Title: Sus scrofa non-specific serine/threonine protein kinase (RPS6KB2) [A0A8D1AMV0]

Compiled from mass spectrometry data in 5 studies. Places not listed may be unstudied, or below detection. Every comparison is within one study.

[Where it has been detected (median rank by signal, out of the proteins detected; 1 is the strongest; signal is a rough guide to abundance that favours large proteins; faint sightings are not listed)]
- pancreas	rank 2700 of 6900 (1 study)
- skeletal muscle	rank 2100 of 3000 (1 study)
- right ventricle	rank 3500 of 5000 (1 study)
- pancreatic ductal organoids	rank 4600 of 8300 (1 study)
- liver	rank 3900 of 5600 (1 study)